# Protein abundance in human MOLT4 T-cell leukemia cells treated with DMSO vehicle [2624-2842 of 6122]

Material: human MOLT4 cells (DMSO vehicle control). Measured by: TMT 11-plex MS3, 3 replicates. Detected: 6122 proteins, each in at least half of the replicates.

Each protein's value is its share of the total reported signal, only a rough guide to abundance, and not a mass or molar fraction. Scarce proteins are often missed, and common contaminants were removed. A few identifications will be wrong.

2624. HSD17B8 ((3R)-3-hydroxyacyl-CoA dehydrogenase)  41 ppm
2625. SP1 (Transcription factor Sp1)  41 ppm
2626. SH3GL1 (Endophilin-A2)  41 ppm
2627. ETHE1 (Persulfide dioxygenase ETHE1, mitochondrial)  41 ppm
2628. PTMS (Parathymosin)  41 ppm
2629. TMED7 (Transmembrane emp24 domain-containing protein 7)  41 ppm
2630. RRAGC (Ras-related GTP-binding protein C)  41 ppm
2631. HMCES (Abasic site processing protein HMCES)  41 ppm
2632. DDX54 (ATP-dependent RNA helicase DDX54)  41 ppm
2633. PURB (Transcriptional regulator protein Pur-beta)  40 ppm
2634. ADD3 (Gamma-adducin)  40 ppm
2635. MRPS18A (Large ribosomal subunit protein mL66)  40 ppm
2636. RINT1 (RAD50-interacting protein 1)  40 ppm
2637. DCUN1D1 (DCN1-like protein 1)  40 ppm
2638. GINS2 (DNA replication complex GINS protein PSF2)  40 ppm
2639. NMT2 (Glycylpeptide N-tetradecanoyltransferase 2)  40 ppm
2640. KMT2C (Histone-lysine N-methyltransferase 2C)  40 ppm
2641. PPP1CB (Serine/threonine-protein phosphatase PP1-beta catalytic subunit)  40 ppm
2642. ZGPAT (Zinc finger CCCH-type with G patch domain-containing protein)  40 ppm
2643. CARM1 (Histone-arginine methyltransferase CARM1)  40 ppm
2644. DCUN1D5 (DCN1-like protein 5)  40 ppm
2645. COX7A2 (Cytochrome c oxidase subunit 7A2, mitochondrial)  40 ppm
2646. EPHX1 (Epoxide hydrolase 1)  40 ppm
2647. LRWD1 (Leucine-rich repeat and WD repeat-containing protein 1)  40 ppm
2648. LARP1B (La-related protein 1B)  40 ppm
2649. BIRC6 (Dual E2 ubiquitin-conjugating enzyme/E3 ubiquitin-protein ligase BIRC6)  40 ppm
2650. SCAMP1 (Secretory carrier-associated membrane protein 1)  40 ppm
2651. PDK1 ([Pyruvate dehydrogenase (acetyl-transferring)] kinase isozyme 1, mitochondrial)  40 ppm
2652. FBXO7 (F-box only protein 7)  40 ppm
2653. LRRC57 (Leucine-rich repeat-containing protein 57)  40 ppm
2654. TMA16 (Translation machinery-associated protein 16)  40 ppm
2655. PRPF18 (Pre-mRNA-splicing factor 18)  40 ppm
2656. ISY1 (Pre-mRNA-splicing factor ISY1 homolog)  40 ppm
2657. HDAC6 (Protein deacetylase HDAC6)  40 ppm
2658. MAP7D1 (MAP7 domain-containing protein 1)  40 ppm
2659. PCYT1A (Choline-phosphate cytidylyltransferase A)  40 ppm
2660. UFC1 (Ubiquitin-fold modifier-conjugating enzyme 1)  40 ppm
2661. NAA40 (N-alpha-acetyltransferase 40)  40 ppm
2662. SEC24A (Protein transport protein Sec24A)  39 ppm
2663. IFI35 (Interferon-induced 35 kDa protein)  39 ppm
2664. CFDP1 (Craniofacial development protein 1)  39 ppm
2665. C12orf57 (Protein C10)  39 ppm
2666. STXBP2 (Syntaxin-binding protein 2)  39 ppm
2667. ALDH16A1 (Aldehyde dehydrogenase family 16 member A1)  39 ppm
2668. MTOR (Serine/threonine-protein kinase mTOR)  39 ppm
2669. SUDS3 (Sin3 histone deacetylase corepressor complex component SDS3)  39 ppm
2670. EP400 (E1A-binding protein p400)  39 ppm
2671. DBR1 (Lariat debranching enzyme)  39 ppm
2672. FAR1 (Fatty acyl-CoA reductase 1)  39 ppm
2673. AP3M1 (AP-3 complex subunit mu-1)  39 ppm
2674. UBXN1 (UBX domain-containing protein 1)  39 ppm
2675. KIF18B (Kinesin-like protein KIF18B)  39 ppm
2676. NUP43 (Nucleoporin Nup43)  39 ppm
2677. GLUL (Glutamine synthetase)  39 ppm
2678. CMPK2 (UMP-CMP kinase 2, mitochondrial)  39 ppm
2679. WBP4 (WW domain-binding protein 4)  39 ppm
2680. NARF (Nuclear prelamin A recognition factor)  39 ppm
2681. AP2A2 (AP-2 complex subunit alpha-2)  39 ppm
2682. MMAB (Corrinoid adenosyltransferase MMAB)  39 ppm
2683. EXOC1 (Exocyst complex component 1)  39 ppm
2684. POGLUT3 (Protein O-glucosyltransferase 3)  39 ppm
2685. ATP5MK (ATP synthase F(0) complex subunit k, mitochondrial)  39 ppm
2686. SETD2 (Histone-lysine N-methyltransferase SETD2)  39 ppm
2687. MAP1S (Microtubule-associated protein 1S)  39 ppm
2688. CPT2 (Carnitine O-palmitoyltransferase 2, mitochondrial)  39 ppm
2689. OSGEP (tRNA N6-adenosine threonylcarbamoyltransferase)  39 ppm
2690. CEP43 (Centrosomal protein 43)  39 ppm
2691. LANCL1 (Glutathione S-transferase LANCL1)  39 ppm
2692. GMFB (Glia maturation factor beta)  39 ppm
2693. LEMD3 (Inner nuclear membrane protein Man1)  39 ppm
2694. CLPTM1L (Lipid scramblase CLPTM1L)  39 ppm
2695. SLC4A1AP (Kanadaptin)  39 ppm
2696. WDR77 (Methylosome protein WDR77)  39 ppm
2697. BROX (BRO1 domain-containing protein BROX)  39 ppm
2698. UQCC1 (Ubiquinol-cytochrome c reductase complex assembly factor 1)  39 ppm
2699. MACROD1 (ADP-ribose glycohydrolase MACROD1)  38 ppm
2700. SUMF2 (Inactive C-alpha-formylglycine-generating enzyme 2)  38 ppm
2701. PIGS (GPI-anchor transamidase component PIGS)  38 ppm
2702. MRPS26 (Small ribosomal subunit protein mS26)  38 ppm
2703. SNAPIN (SNARE-associated protein Snapin)  38 ppm
2704. HARS2 (Histidine--tRNA ligase, mitochondrial)  38 ppm
2705. MGA (MAX gene-associated protein)  38 ppm
2706. ERCC6L (DNA excision repair protein ERCC-6-like)  38 ppm
2707. IPO8 (Importin-8)  38 ppm
2708. MRPL53 (Large ribosomal subunit protein mL53)  38 ppm
2709. CCDC88A (Girdin)  38 ppm
2710. PI4KA (Phosphatidylinositol 4-kinase alpha)  38 ppm
2711. ABCC1 (Multidrug resistance-associated protein 1)  38 ppm
2712. RIDA (2-iminobutanoate/2-iminopropanoate deaminase)  38 ppm
2713. PPP2R5C (Serine/threonine-protein phosphatase 2A 56 kDa regulatory subunit gamma isoform)  38 ppm
2714. SIVA1 (Apoptosis regulatory protein Siva)  38 ppm
2715. HAGH (Hydroxyacylglutathione hydrolase, mitochondrial)  38 ppm
2716. CETN2 (Centrin-2)  38 ppm
2717. RBM6 (RNA-binding protein 6)  38 ppm
2718. NFYB (Nuclear transcription factor Y subunit beta)  38 ppm
2719. TAOK3 (Serine/threonine-protein kinase TAO3)  38 ppm
2720. PTER (N-acetyltaurine hydrolase)  38 ppm
2721. CIP2A (Protein CIP2A)  38 ppm
2722. DHX29 (ATP-dependent RNA helicase DHX29)  38 ppm
2723. CD3E (T-cell surface glycoprotein CD3 epsilon chain)  38 ppm
2724. TFCP2 (Alpha-globin transcription factor CP2)  38 ppm
2725. MTX2 (Metaxin-2)  38 ppm
2726. FOCAD (Focadhesin)  38 ppm
2727. HSPE1-MOB4 (10 kDa heat shock protein, mitochondrial)  38 ppm
2728. ACOX1 (Peroxisomal acyl-coenzyme A oxidase 1)  38 ppm
2729. PIK3R4 (Phosphoinositide 3-kinase regulatory subunit 4)  38 ppm
2730. WDR48 (WD repeat-containing protein 48)  38 ppm
2731. BRD7 (Bromodomain-containing protein 7)  38 ppm
2732. ATF2 (Cyclic AMP-dependent transcription factor ATF-2)  38 ppm
2733. SDF2L1 (Stromal cell-derived factor 2-like protein 1)  38 ppm
2734. FHL1 (Four and a half LIM domains protein 1)  37 ppm
2735. SNF8 (Vacuolar-sorting protein SNF8)  37 ppm
2736. WIZ (WIZ zinc finger)  37 ppm
2737. LPCAT1 (Lysophosphatidylcholine acyltransferase 1)  37 ppm
2738. METAP1 (Methionine aminopeptidase 1)  37 ppm
2739. ATP6V1H (V-type proton ATPase subunit H)  37 ppm
2740. RBM19 (Probable RNA-binding protein 19)  37 ppm
2741. MRPS5 (Small ribosomal subunit protein uS5m)  37 ppm
2742. MRPL58 (Large ribosomal subunit protein mL62)  37 ppm
2743. WASHC5 (WASH complex subunit 5)  37 ppm
2744. SMYD5 (Protein-lysine N-trimethyltransferase SMYD5)  37 ppm
2745. PINX1 (PIN2/TERF1-interacting telomerase inhibitor 1)  37 ppm
2746. MICOS13 (MICOS complex subunit MIC13)  37 ppm
2747. WDR26 (WD repeat-containing protein 26)  37 ppm
2748. EXOSC2 (Exosome complex component RRP4)  37 ppm
2749. HMGCL (Hydroxymethylglutaryl-CoA lyase, mitochondrial)  37 ppm
2750. NOM1 (Nucleolar MIF4G domain-containing protein 1)  37 ppm
2751. CDCA5 (Sororin)  37 ppm
2752. CENPB (Major centromere autoantigen B)  37 ppm
2753. RAB32 (Ras-related protein Rab-32)  37 ppm
2754. MYL4 (Myosin light chain 4)  37 ppm
2755. TUBB8 (Tubulin beta-8 chain)  37 ppm
2756. CHCHD2/CHCHD2P9 (Coiled-coil-helix-coiled-coil-helix domain-containing protein 2)  37 ppm
2757. SYNRG (Synergin gamma)  37 ppm
2758. DHRS7 (Dehydrogenase/reductase SDR family member 7)  37 ppm
2759. ASF1A (Histone chaperone ASF1A)  37 ppm
2760. SGPL1 (Sphingosine-1-phosphate lyase 1)  37 ppm
2761. MAPK3 (Mitogen-activated protein kinase 3)  37 ppm
2762. POLR3B (DNA-directed RNA polymerase III subunit RPC2)  37 ppm
2763. CDC20 (Cell division cycle protein 20 homolog)  37 ppm
2764. POLB (DNA polymerase beta)  37 ppm
2765. LYRM7 (Complex III assembly factor LYRM7)  37 ppm
2766. HYPK (Huntingtin-interacting protein K)  37 ppm
2767. SP100 (Nuclear autoantigen Sp-100)  37 ppm
2768. RABEP1 (Rab GTPase-binding effector protein 1)  36 ppm
2769. MAPK8 (Mitogen-activated protein kinase 8)  36 ppm
2770. RBM15B (Putative RNA-binding protein 15B)  36 ppm
2771. COG6 (Conserved oligomeric Golgi complex subunit 6)  36 ppm
2772. SIRT6 (NAD-dependent protein deacylase sirtuin-6)  36 ppm
2773. BRD1 (Bromodomain-containing protein 1)  36 ppm
2774. SPOUT1 (28S rRNA (uridine-N(3))-methyltransferase)  36 ppm
2775. CYP51A1 (Lanosterol 14-alpha demethylase)  36 ppm
2776. STK38L (Serine/threonine-protein kinase 38-like)  36 ppm
2777. IGSF8 (Immunoglobulin superfamily member 8)  36 ppm
2778. RTN3 (Reticulon-3)  36 ppm
2779. GNL2 (Nucleolar GTP-binding protein 2)  36 ppm
2780. FADS2 (Acyl-CoA 6-desaturase)  36 ppm
2781. PSD4 (PH and SEC7 domain-containing protein 4)  36 ppm
2782. ARID4A (AT-rich interactive domain-containing protein 4A)  36 ppm
2783. SRFBP1 (Serum response factor-binding protein 1)  36 ppm
2784. PHRF1 (PHD and RING finger domain-containing protein 1)  36 ppm
2785. PNKP (Bifunctional polynucleotide phosphatase/kinase)  36 ppm
2786. ACBD3 (Golgi resident protein GCP60)  36 ppm
2787. PTPN23 (Tyrosine-protein phosphatase non-receptor type 23)  36 ppm
2788. CELF1 (CUGBP Elav-like family member 1)  36 ppm
2789. NTMT1 (N-terminal Xaa-Pro-Lys N-methyltransferase 1)  36 ppm
2790. SLBP (Histone RNA hairpin-binding protein)  36 ppm
2791. BIN1 (Myc box-dependent-interacting protein 1)  36 ppm
2792. MED4 (Mediator of RNA polymerase II transcription subunit 4)  36 ppm
2793. TPRKB (EKC/KEOPS complex subunit TPRKB)  36 ppm
2794. C8orf33 (UPF0488 protein C8orf33)  36 ppm
2795. TRUB1 (Pseudouridylate synthase TRUB1)  36 ppm
2796. ARL6IP4 (ADP-ribosylation factor-like protein 6-interacting protein 4)  36 ppm
2797. SYPL1 (Synaptophysin-like protein 1)  36 ppm
2798. PHF3 (PHD finger protein 3)  36 ppm
2799. TCEAL4 (Transcription elongation factor A protein-like 4)  36 ppm
2800. MRPL19 (Large ribosomal subunit protein bL19m)  36 ppm
2801. PGRMC1 (Membrane-associated progesterone receptor component 1)  35 ppm
2802. IGBP1 (Immunoglobulin-binding protein 1)  35 ppm
2803. TAB1 (TGF-beta-activated kinase 1 and MAP3K7-binding protein 1)  35 ppm
2804. RIOK1 (Serine/threonine-protein kinase RIO1)  35 ppm
2805. MTR (Methionine synthase)  35 ppm
2806. USF2 (Upstream stimulatory factor 2)  35 ppm
2807. C11orf98 (Uncharacterized protein C11orf98)  35 ppm
2808. ENSA (Alpha-endosulfine)  35 ppm
2809. PPP4C (Serine/threonine-protein phosphatase 4 catalytic subunit)  35 ppm
2810. ERI3 (ERI1 exoribonuclease 3)  35 ppm
2811. RAD18 (E3 ubiquitin-protein ligase RAD18)  35 ppm
2812. ZWINT (Outer kinetochore KNL1 complex subunit ZWINT)  35 ppm
2813. NDC1 (Nucleoporin NDC1)  35 ppm
2814. PSPH (Phosphoserine phosphatase)  35 ppm
2815. NCAPH2 (Condensin-2 complex subunit H2)  35 ppm
2816. LARP4 (La-related protein 4)  35 ppm
2817. MED14 (Mediator of RNA polymerase II transcription subunit 14)  35 ppm
2818. SLC25A40 (Mitochondrial glutathione transporter SLC25A40)  35 ppm
2819. SCAMP3 (Secretory carrier-associated membrane protein 3)  35 ppm
2820. NDUFB1 (NADH dehydrogenase [ubiquinone] 1 beta subcomplex subunit 1)  35 ppm
2821. NADK2 (NAD kinase 2, mitochondrial)  35 ppm
2822. PEX11B (Peroxisomal membrane protein 11B)  35 ppm
2823. KIF20A (Kinesin-like protein KIF20A)  35 ppm
2824. GM2A (Ganglioside GM2 activator)  35 ppm
2825. HEXA (Beta-hexosaminidase subunit alpha)  35 ppm
2826. DNAJC3 (DnaJ homolog subfamily C member 3)  35 ppm
2827. LAMP1 (Lysosome-associated membrane glycoprotein 1)  35 ppm
2828. TTC5 (Tetratricopeptide repeat protein 5)  34 ppm
2829. TOE1 (Target of EGR1 protein 1)  34 ppm
2830. PTPRN2 (Receptor-type tyrosine-protein phosphatase N2)  34 ppm
2831. AKAP13 (A-kinase anchor protein 13)  34 ppm
2832. RLIG1 (RNA ligase 1)  34 ppm
2833. PCK2 (Phosphoenolpyruvate carboxykinase [GTP], mitochondrial)  34 ppm
2834. LAMTOR1 (Ragulator complex protein LAMTOR1)  34 ppm
2835. PCIF1 (mRNA (2'-O-methyladenosine-N(6)-)-methyltransferase)  34 ppm
2836. RCL1 (RNA 3'-terminal phosphate cyclase-like protein)  34 ppm
2837. MRPS7 (Small ribosomal subunit protein uS7m)  34 ppm
2838. NEDD4 (E3 ubiquitin-protein ligase NEDD4)  34 ppm
2839. METTL1 (tRNA (guanine-N(7)-)-methyltransferase)  34 ppm
2840. FAM91A1 (Protein FAM91A1)  34 ppm
2841. INTS1 (Integrator complex subunit 1)  34 ppm
2842. DHX37 (Probable ATP-dependent RNA helicase DHX37)  34 ppm